Uncharacterized methyltransferase YrrT (yrrT), Bacillus subtilis

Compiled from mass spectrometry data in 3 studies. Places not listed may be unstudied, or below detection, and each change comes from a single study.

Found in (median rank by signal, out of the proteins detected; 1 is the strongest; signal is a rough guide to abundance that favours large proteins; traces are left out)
- pellicle biofilm; no. 970 of 2500 (1 study)
- cultured cells; no. 1200 of 1700 (1 study)

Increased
- 1 mM diamide for 1 h vs untreated control, in cytosolic proteins of Bacillus subtilis 168 trp+ grown in Belitsky minimal medium: quantified only in diamide (n=3)

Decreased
- 20 h vs 8 h of biofilm growth, in pellicle biofilm of Bacillus subtilis NCIB 3610: 2× (n=3)
- 32 h vs 8 h of biofilm growth, in pellicle biofilm of Bacillus subtilis NCIB 3610: 4× (n=3)